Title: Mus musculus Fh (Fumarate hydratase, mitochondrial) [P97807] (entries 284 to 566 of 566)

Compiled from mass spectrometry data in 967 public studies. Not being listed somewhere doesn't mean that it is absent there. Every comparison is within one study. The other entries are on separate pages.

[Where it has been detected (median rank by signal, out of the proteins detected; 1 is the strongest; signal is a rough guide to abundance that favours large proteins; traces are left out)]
forepaw | no. 550 of 3500 (1 study)
embryonic fibroblasts | no. 650 of 4800 (26 studies, middle half 520 to 780)
pericytes | no. 670 of 5000 (1 study)
splenic red pulp macrophages | no. 780 of 6400 (1 study)
heart endothelial cells | no. 280 of 820 (1 study)
lens | no. 540 of 3100 (2 studies, 530 to 560)
pancreatic cancer cells | no. 840 of 7100 (1 study)
cultured microglia | no. 850 of 7000 (1 study)
kidney medullary cells | no. 660 of 4200 (1 study)
oocytes and preimplantation embryos | no. 520 of 2600 (1 study)
alveolar macrophages | no. 640 of 4000 (1 study)
Pfa1 cells | no. 650 of 4100 (1 study)
CLU177 cells | no. 660 of 4100 (1 study)
lung neutrophils | no. 650 of 4000 (2 studies, 370 to 920)
LSK hematopoietic stem and progenitor cells | no. 400 of 1500 (1 study)
trachea | no. 370 of 1300 (1 study)
tenocytes | no. 820 of 6200 (1 study)
peritoneal macrophages | no. 870 of 6800 (1 study)
colon (Mus musculus with Citrobacter rodentium) | no. 720 of 4700 (1 study)
LLC cells | no. 780 of 5500 (1 study)
skin | no. 550 of 2600 (4 studies, 500 to 980)
hippocampal graft (Homo sapiens with Mus musculus) | no. 940 of 7600 (1 study)
Paneth cells | no. 730 of 4600 (1 study)
prostate | no. 600 of 3100 (2 studies, 560 to 640)
saliva | no. 590 of 2700 (1 study)
Paneth cells (Mus musculus with Salmonella enterica) | no. 760 of 4600 (1 study)
cortical thymic epithelial cells | no. 620 of 2900 (1 study)
Renca cells | no. 350 of 920 (1 study)
Hoxb8-derived neutrophils | no. 720 of 3900 (1 study)
bone marrow inflammatory monocytes | no. 950 of 6700 (1 study)
neocortex | no. 840 of 5100 (1 study)
blood myeloid cells | no. 910 of 6000 (1 study)
muscle satellite cells | no. 620 of 2700 (1 study)
CT26 cells | no. 550 of 2100 (1 study)
bone marrow-derived macrophages | no. 720 of 3600 (13 studies, middle half 510 to 800)
podocytes | no. 890 of 5500 (2 studies, 400 to 1400)
B16 cells | no. 900 of 5600 (1 study)
J774A.1 cells (Mus musculus with Mycobacterium smegmatis) | no. 240 of 390 (1 study)
naive CD8+ T cells | no. 840 of 4700 (2 studies, 750 to 940)
mammary tumor cells | no. 650 of 2800 (2 studies, 480 to 820)
skeletal muscle endothelial cells | no. 360 of 810 (1 study)
hepatocellular carcinoma tumor | no. 420 of 1100 (1 study)
E0771 cells | no. 980 of 6000 (1 study)
tail tendon | no. 620 of 2300 (1 study)
3T3-L1 adipocytes | no. 720 of 3000 (1 study)
monocytic MDSCs | no. 570 of 1900 (1 study)
activated T cells | no. 630 of 2300 (1 study)
synovial fluid | no. 590 of 2000 (1 study)
calvarial osteoblasts | no. 930 of 4800 (1 study)
bone marrow stromal cells | no. 380 of 800 (1 study)
tendon | no. 730 of 3000 (2 studies, 100 to 1400)
naive CD4+ T cells | no. 800 of 3500 (4 studies, 480 to 1400)
lung tumor-derived cells | no. 580 of 1800 (1 study)
small cell lung cancer cells | no. 1000 of 5700 (1 study)
MPC3 cells | no. 700 of 2500 (1 study)
spleen T cells | no. 800 of 3300 (1 study)
renal proximal tubule cells | no. 630 of 2000 (1 study)
Pfa1 embryonic fibroblasts | no. 630 of 1900 (1 study)
lung endothelial cells | no. 440 of 900 (1 study)
bone marrow neutrophils | no. 1000 of 4000 (3 studies, 810 to 1100)
splenic CD4+ T cells | no. 650 of 1700 (1 study)
RIL-175 cells | no. 690 of 1900 (1 study)
mammary xenograft tumor (Homo sapiens with Mus musculus) | no. 1500 of 8100 (1 study)
mast cells | no. 1400 of 6600 (1 study)
nucleus pulposus | no. 1100 of 4300 (1 study)
blood serum | no. 540 of 950 (2 studies, 500 to 590)
lens fiber cells | no. 850 of 2300 (1 study)
urine | no. 810 of 2000 (1 study)
blood plasma | no. 580 of 1000 (4 studies, 540 to 830)
bone marrow-derived macrophages (Mus musculus with Mycobacterium avium) | no. 850 of 2100 (1 study)
cone photoreceptors | no. 620 of 1100 (1 study)
cardiac endothelial cells | no. 870 of 2100 (1 study)
induced regulatory T cells | no. 1200 of 3800 (1 study)
peripheral nerve | no. 1100 of 2900 (1 study)
cerebrospinal fluid | no. 710 of 1300 (2 studies, 220 to 1200)
activated CD4+ T cells | no. 1400 of 4600 (2 studies)
rod photoreceptors | no. 670 of 1100 (1 study)
pancreatic cancer organoids | no. 1500 of 5100 (1 study)
cecal submucosal edema | no. 1000 of 2100 (1 study)
intestinal crypts | no. 1400 of 3800 (2 studies, 530 to 2300)
cecal contents (microbial community with Mus musculus) | no. 1100 of 1800 (1 study)

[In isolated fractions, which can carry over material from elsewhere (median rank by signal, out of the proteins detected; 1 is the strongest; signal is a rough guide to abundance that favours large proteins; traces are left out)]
brown adipocytes, mitochondria | no. 23 of 3200 (1 study)
heart left ventricle, soluble fraction | no. 47 of 3800 (1 study)
brown adipose tissue, mitochondria | no. 32 of 1100 (7 studies, 14 to 52)
gastrocnemius muscle, soluble fraction | no. 70 of 4300 (1 study)
skeletal muscle, cytosol | no. 45 of 1500 (1 study)
heart, membranes | no. 80 of 3800 (2 studies, 75 to 86)
kidney, mitochondria | no. 47 of 1100 (2 studies, 21 to 73)
brain, mitochondria | no. 68 of 2400 (3 studies, 39 to 76)
brain, synaptic vesicles | no. 80 of 3100 (1 study)
heart, mitochondria | no. 44 of 890 (16 studies, middle half 40 to 85)
heart, decellularized extracellular matrix | no. 78 of 2600 (1 study)
cerebral cortex, synaptoneurosomes | no. 110 of 5500 (2 studies, 110 to 120)
bone marrow, membranes | no. 180 of 8500 (1 study)
kidney tubular epithelial cells, mitochondria | no. 75 of 1400 (1 study)
hepatic stellate cells, membranes | no. 130 of 3900 (1 study)
small intestinal epithelial cells, membranes | no. 170 of 6400 (1 study)
kidney, nuclear extract | no. 190 of 7200 (1 study)
cerebellar neurons, axons | no. 82 of 1100 (1 study)
synaptosomes | no. 120 of 2300 (2 studies)
mesothelial cells, membranes | no. 200 of 6000 (1 study)
cerebral cortex, synaptosomes | no. 210 of 6400 (2 studies, 160 to 250)
skeletal muscle, mitochondria | no. 49 of 340 (3 studies, 11 to 65)
striatum, synaptic mitochondria | no. 89 of 1000 (1 study)
liver, post-nuclear supernatant | no. 170 of 3800 (1 study)
prefrontal cortex, synaptic membranes | no. 160 of 3100 (1 study)
triceps brachii muscle, soluble fraction | no. 79 of 720 (1 study)
hippocampus, FACS-sorted mossy fiber synaptosomes | no. 150 of 2400 (1 study)
skeletal muscle, soluble fraction | no. 170 of 3100 (1 study)
cerebellum, synaptic membranes | no. 170 of 3000 (1 study)
liver, cytoplasm | no. 260 of 6600 (1 study)
liver, mitochondria | no. 130 of 1600 (9 studies, middle half 120 to 150)
hippocampus, synaptosomes | no. 210 of 3900 (6 studies, 150 to 250)
brain, synaptosomes | no. 150 of 1800 (1 study)
retina photoreceptor segments, photoreceptor segments | no. 190 of 3000 (1 study)
hippocampus, synaptic membranes | no. 190 of 2900 (1 study)
retina, membranes | no. 230 of 4200 (1 study)
brain, membranes | no. 220 of 3700 (4 studies, 41 to 410)
liver, membranes | no. 220 of 3500 (1 study)
C2C12 cells, cytoplasm | no. 330 of 6900 (1 study)
embryonic fibroblasts, membranes | no. 240 of 3700 (1 study)
intestinal organoids, mitochondria | no. 210 of 2700 (1 study)
striatum, synaptosomes | no. 260 of 4300 (2 studies, 120 to 400)
gonadal white adipocytes, culture medium | no. 330 of 6900 (1 study)
GT1-7 cells, mitochondria | no. 240 of 3400 (1 study)
liver, nuclear extract | no. 330 of 6500 (1 study)
cerebral cortex, synaptic membranes | no. 140 of 1100 (1 study)
kidney, extracted fraction | no. 200 of 2300 (1 study)
hippocampus, P2 membrane fraction | no. 230 of 2900 (1 study)
skeletal muscle, integral membranes | no. 140 of 1100 (1 study)
striatum, synaptic membranes | no. 220 of 2700 (2 studies, 180 to 260)
cortical neurons, axons | no. 150 of 1100 (1 study)
brain, synaptoneurosomes | no. 300 of 4300 (1 study)
brain and spinal cord, myelin | no. 320 of 4400 (1 study)
striatum synaptosomes, synaptosomes | no. 250 of 2500 (1 study)
primary hepatocytes, insoluble fraction | no. 240 of 2200 (1 study)
GT1-7 cells, light organelle pellet | no. 300 of 3500 (1 study)
primary hepatocytes, culture medium | no. 280 of 2900 (1 study)
cortical neuron neurites, neurites | no. 350 of 4500 (1 study)
lung, nuclear extract | no. 450 of 7400 (1 study)
lung, soluble fraction | no. 230 of 1900 (1 study)
cortical neuron soma, soma | no. 410 of 5800 (1 study)
skeletal muscle, myofibrillar fraction | no. 190 of 1100 (1 study)
bone marrow c-Kit+ cells, culture medium | no. 190 of 1000 (1 study)
inferior colliculus, synaptosome-enriched P2 fraction | no. 410 of 4700 (1 study)
splenic dendritic cells, intracellular compartment | no. 230 of 1500 (1 study)
heart, integral membranes | no. 200 of 1100 (1 study)
forebrain, integral membranes | no. 270 of 1900 (1 study)
triceps brachii muscle, myofibrillar fraction | no. 130 of 460 (1 study)
pancreas, soluble fraction | no. 390 of 4000 (1 study)
bone marrow, cytoplasm | no. 540 of 7300 (1 study)
Neuro-2a cells, soluble fraction | no. 230 of 1300 (1 study)
hepatocytes, culture medium | no. 240 of 1400 (1 study)
brain, amyloid plaques | no. 160 of 610 (1 study)
hippocampus, cytosol | no. 580 of 7800 (1 study)
small intestinal epithelial cells, cytosol | no. 470 of 4900 (1 study)
MC38 cells, culture medium | no. 280 of 1800 (1 study)
lung, insoluble fraction | no. 300 of 2000 (1 study)
brain microvessels, microvascular fragments | no. 680 of 9100 (1 study)
primary myoblasts, cytoplasm | no. 450 of 3800 (1 study)
frontal cortex, synaptosomes | no. 430 of 3000 (1 study)
stem cells, chromatin | no. 520 of 4300 (1 study)
cerebral cortex, cytosol | no. 720 of 8200 (1 study)
mesothelial cells, cytosol | no. 520 of 4200 (1 study)
brain, nucleus | no. 440 of 3100 (1 study)
SCLC cells, extracellular vesicles | no. 390 of 2300 (1 study)
hippocampus, soluble fraction | no. 320 of 1500 (1 study)
spinal cord, insoluble fraction | no. 530 of 3800 (1 study)
embryonic stem cells, cytosol | no. 500 of 3300 (1 study)
MH-S cells, extracellular vesicles | no. 570 of 4300 (1 study)
C2C12 myotubes, culture medium | no. 310 of 1200 (1 study)
embryonic stem cells, nucleus | no. 570 of 4200 (1 study)
cortical cultures, culture medium | no. 450 of 2500 (1 study)
cortical neurons, membranes | no. 400 of 1900 (1 study)
embryonic fibroblasts, cytoplasm | no. 410 of 2000 (1 study)
bone marrow-derived macrophages, culture medium | no. 330 of 1200 (1 study)
liver, extracellular vesicles | no. 380 of 1400 (1 study)
astrocytes, culture medium | no. 600 of 3400 (1 study)
retina outer nuclear layer, outer nuclear layer | no. 600 of 3200 (1 study)
cortical cultures, culture medium (Mus musculus with Human alphaherpesvirus 1) | no. 540 of 2600 (1 study)
brain, myelin | no. 440 of 1600 (1 study)
cerebral cortex, synaptic fraction | no. 450 of 1700 (1 study)
hepatic stellate cells, cytosol | no. 650 of 3100 (1 study)
T-cell blasts, exosomes | no. 650 of 3100 (1 study)
kidney, integral membranes | no. 490 of 1700 (1 study)
hippocampus, autophagic vesicles | no. 500 of 1800 (1 study)
brain endothelial cells, culture medium | no. 540 of 2000 (1 study)
brain, extracellular vesicles | no. 590 of 2100 (1 study)
iKras PDAC cells, OOPS organic phase | no. 720 of 2800 (1 study)
9091 pancreatic cancer cells, culture medium | no. 750 of 2700 (1 study)
T-cell blasts, T-cell immunological synaptosomes | no. 830 of 3300 (1 study)
pancreatic cancer cells, culture medium | no. 790 of 2800 (1 study)
liver, nucleus | no. 830 of 2800 (1 study)
bone marrow neutrophils, neutrophil extracellular traps (Mus musculus with SFTS virus) | no. 1100 of 4200 (1 study)
bone marrow neutrophils, neutrophil extracellular traps | no. 1200 of 4600 (1 study)
embryonic stem cells, chromatin | no. 2200 of 7900 (1 study)

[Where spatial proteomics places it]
mitochondrion | E14TG2a cells, RAW264.7 cells

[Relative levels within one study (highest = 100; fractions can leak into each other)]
heart mitochondria 100, brown adipose tissue mitochondria 91, kidney mitochondria 36, liver mitochondria 22
left ventricle 100, right ventricle 99, left atrium 50, right atrium 49
heart 100, skeletal muscle 61, kidney 60, liver 56, down to spleen 37
kidney 100, lung 10, spleen 3, thymus 2
skeletal muscle 100, muscle-tendon junction 95, tendon 43
BV-2 cells 100, cultured microglia 34, microglia 24
kidney 100, liver 85, brain 50
heart 100, skeletal muscle 43, kidney 22, stomach 17, down to spleen 5
dorsal spinal cord 100, paw skin 55, sciatic nerve 48, dorsal root ganglion 42
fractions of neural stem cells: nucleus 100, cytosol 62, whole 46
fractions of 4T1 cells: motile vesicles 100, blebbisomes 49, 2800 g pellet 44, large extracellular vesicles 10, down to small extracellular vesicles 2

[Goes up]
brain of C57BL/6J mice; 4 weeks vs 1 week of age: 2.5-fold (n=9)
brown adipose tissue of mice; 12 weeks high-fat diet vs chow diet, in wild type: 1.6-fold (n=4)
cultured mouse cells with mutant ZNG1 vs cultured mouse cells with wild-type ZNG1; ZNG1 mutant vs wild type, both with Beng50: 1.5-fold (n=4)
gastrocnemius muscle of adult male mice; COX10 knockout vs wild type: 1.6-fold (n=3)
kidney of C57BL/6J mice; 4 weeks vs 1 week of age: 2.7-fold (n=10)
leukemia stem cell-enriched GFP+Kit+ bone marrow cells from mice transplanted with LSK cells transduced with an oncogene; AML1-ETO-driven vs MLL-AF9-driven leukemia: 1.7-fold (n=4)
liver of C57BL/6J mice; 4 weeks vs 1 week of age: 1.5-fold (n=10)
liver of mice; long-acting glucagon analogue vs vehicle, chow diet: 2.2-fold (n=4)
oocyte-like cells (mini-oocytes) induced in culture from mouse embryonic stem cells vs fully grown oocytes collected from ovaries of mice; 4F mini-oocytes (day 21) vs in vivo fully grown oocytes: 1.5-fold (n=3)
primary hepatocytes isolated from liver of adult male C57BL/6NTac mice and 2D-cultured vs liver of adult male C57BL/6NTac mice; 24 h 2D culture of primary hepatocytes vs whole liver: 1.7-fold (n=8)
subcutaneous white adipose tissue of male C57BL/6J mice; cold (5 °C) vs thermoneutral (30 °C), 3 weeks: 3.6-fold (n=5)
testes of adult mice; Mov10l1 conditional knockout vs littermate control: 1.5-fold (n=5)

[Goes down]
conditioned medium of lethally irradiated mouse 3T3-J2 fibroblast feeder cells; low-quality vs standard-quality feeder layer, medium at 6 h: 2.7-fold (n=3)
3T3-L1 adipocytes differentiated in culture; Lactobacillus reuteri lysate vs untreated, day 8 of differentiation: 2.4-fold (n=4)
primary B cells from mouse lymph nodes, activated in culture; LPS + IL-4 stimulation vs naive: 1.5-fold (n=3)
EpCAM+ colonic epithelial cells sorted from distal colon of C57BL/6 mice; wild-type C. rodentium-attached cells (6 dpi) vs uninfected: 1.7-fold (n=3)
EpCAM+ colonic epithelial cells sorted from distal colon of C57BL/6 mice; CRM12 C. rodentium-attached cells (6 dpi) vs uninfected: 1.4-fold (n=3)
in vitro activated cytotoxic T lymphocytes from mouse, maintained in IL-2; Usp30 knockout vs wild type, IL-2 maintained: 1.8-fold (n=4)
in vitro activated cytotoxic T lymphocytes from mouse, maintained in IL-2; Usp30 knockout vs wild type, both restimulated with anti-CD3 for 4.5 h: 1.9-fold (n=4)
in vitro activated cytotoxic T lymphocytes from mouse, maintained in IL-2; Usp30 knockout vs wild type, both restimulated with anti-CD3 for 4.5 h plus cycloheximide: 2-fold (n=4)
conditioned Opti-MEM medium (secretome) of doxycycline-induced Cas9 mouse embryonic fibroblasts; Dmxl1 and Dmxl2 double knockout vs control sgRNA: 1.5-fold (n=5)
mouse E14Tg2a embryonic stem cells; serum/LIF steady state vs 2iL ground state: 1.7-fold (n=3)
mouse E14Tg2a embryonic stem cells; epiblast-like stem cells (72 h) vs 2iL ground state: 1.8-fold (n=3)
mouse E14Tg2a embryonic stem cells; 2iL to serum/LIF for 3 days vs 2iL: 1.7-fold (n=3)
epididymal visceral white adipose tissue of mice; 8 weeks high-fat diet vs 8 weeks regular chow: 1.9-fold (n=5)
epididymal visceral white adipose tissue of mice; 4 weeks high-fat diet then 4 weeks chow vs 8 weeks regular chow: 2-fold (n=5)
hearts of 26-day-old Bud23 fl/fl mice; Bud23 knockout (Mck-Cre) vs Cre-negative littermate control: 1.6-fold (n=3)
immortalized bone-marrow-derived macrophages from mice; Pam3CSK4 (100 ng/mL, 6 h) vs untreated: 1.6-fold (n=3)
immortalized bone-marrow-derived macrophages from mice; Pam3CSK4 priming then transfected Kdo2-lipid A vs untreated: 1.7-fold (n=3)
immortalized bone-marrow-derived macrophages from mice; Pam3CSK4 priming then transfected lipid IVa vs untreated: 1.7-fold (n=3)
inguinal white adipose tissue of adult male C57BL/6J mice; high-fat diet-induced obesity vs chow-fed control: 2-fold (n=5)
intestinal epithelial cells isolated from the colon of mice; wild-type Citrobacter rodentium infection vs uninfected: 1.4-fold (n=2)
kidney of adult mice; unilateral ureteral obstruction vs sham operation: 4.6-fold (n=5)
mitochondria isolated from liver of adult C3H/HeJ mice; DEN-induced tumor vs nontumor tissue of DEN-treated mice: 1.6-fold (n=9)
liver of C57BL/6N-background mice; Apc/Smad4 intestinal cancer cachexia vs wild-type littermates, males: 1.4-fold (n=2)
liver of male C57BL/6 mice; CCl4 vs olive oil control: 1.3-fold (n=3)
mouse MH22a hepatoma cells; tirapazamine-resistant subline (kept in 5 µM tirapazamine) vs parental line: 1.3-fold (n=3)
mouse NIH-3T3 fibroblasts; valinomycin with oleic acid vs valinomycin alone: 4.6-fold (n=3)
microvesicles isolated from culture medium of mouse RAW 264.7 macrophages; Mycobacterium abscessus infection vs uninfected: 2.1-fold (n=3)
right ventricle of mice; Pkp2 conditional knockout vs control: 1.5-fold (n=5)
laser-microdissected type I fibers of soleus and tibialis anterior muscle from mice; homozygous R349P desmin knock-in vs wild type, type I fibers: 4.6-fold (n=3)
visceral white adipose tissue of adult male C57BL/6 mice; high-fat diet in low responders vs control diet: 1.5-fold (n=6)

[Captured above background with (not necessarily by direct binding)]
EU-RNA click-chemistry pull-downs from mouse embryonic stem cells; EU-labelled vs no-EU control, 0 h of NANOG degradation: quantified only in EU 0 h (n=3)
antibody-guided proximity-labeling pull-downs from mouse RAW264.7 macrophage cells; SSBP1 antibody vs PABPC1 antibody: 3-fold (n=3)

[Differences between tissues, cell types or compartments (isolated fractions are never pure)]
extracellular vesicles from mouse 4T1 breast cancer cells; MoVes vs small EVs: 61-fold higher (n=3)
extracellular vesicles from mouse 4T1 breast cancer cells; MoVes vs large EVs: 8.5-fold higher (n=3)
Mus musculus brain; pericentric heterochromatin vs whole nuclei, brain: 120-fold lower (n=3)
Mus musculus; isolated brain endothelial cells vs full brain tissue: 2-fold lower (n=4)
Mus musculus; dorsal spinal cord vs dorsal root ganglia: 2.3-fold higher (n=6)
Mus musculus; heart vs skeletal muscle: 1.6-fold higher (n=4)
Mus musculus mitochondria; kidney vs liver: 1.7-fold higher (n=5)
Mus musculus; kidney vs brain: 2-fold higher (n=2)
Mus musculus nuclear extract; kidney vs liver, ZT4: 1.6-fold higher (n=3)
Mus musculus nuclear extract; kidney vs liver, ZT7: 2.3-fold higher (n=3)
Mus musculus; abscess vs cortex, 4 days post infection: 3.6-fold lower (n=3)
Mus musculus; abscess vs cortex, 10 days post infection: 7.6-fold lower (n=2)
heart tissue of mice; left atrium vs left ventricle: 1.9-fold lower (n=3)
Mus musculus mitochondria; liver vs heart: 4.5-fold lower (n=5)
hepatocytes sorted by CD73 and E-cadherin from mouse liver; lobule layer 8 vs lobule layer 1: 1.6-fold higher (n=5)
Mus musculus; liver vs brain: 1.7-fold higher (n=2)
Mus musculus; lung vs kidney: 11-fold lower (n=3)
Mus musculus nuclear extract; lung vs liver, ZT10: 3.7-fold lower (n=3)
mouse neural stem cells; nucleus vs whole cell input: 2.1-fold higher (n=4)
mouse neural stem cells; nucleus vs cytosol: 1.6-fold higher (n=4)
Mus musculus; sorted mast cells vs total peritoneal exudate cells: 1.8-fold higher (n=6)
Mus musculus; outer nuclear layer vs photoreceptor segments, in control mice: 4.2-fold lower (n=6)
heart tissue of mice; right atrium vs right ventricle: 2.1-fold lower (n=3)
Mus musculus T-cell blasts; TIS vs parental cell lysate: 2-fold lower (n=3)
Mus musculus T-cell blasts; exosomes vs parental cell lysate: 2-fold lower (n=3)
soleus muscle of mice, dissected into parts; tendon vs central muscle: 2.4-fold lower (n=4)
soleus muscle of mice, dissected into parts; tendon vs muscle-tendon junction: 2.3-fold lower (n=4)
Mus musculus; thymus vs spleen: 1.5-fold lower (n=3)

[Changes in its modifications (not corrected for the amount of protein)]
Y107 phosphotyrosine (P97807): mouse NMuMG mammary epithelial cells stably expressing the indicated construct; Fgfr2 lacking exon 18 vs full-length Fgfr2: 1.9-fold higher (n=3)
Y488 phosphorylation (P97807): mouse NMuMG mammary epithelial cells stably expressing the indicated construct; Fgfr2 lacking exon 18 overexpression vs GFP: quantified only in Fgfr2-dE18 (n=4)
Y488 phosphorylation (P97807): mouse NMuMG mammary epithelial cells stably expressing the indicated construct; Fgfr2 lacking exon 18 vs full-length Fgfr2: 1.6-fold higher (n=4)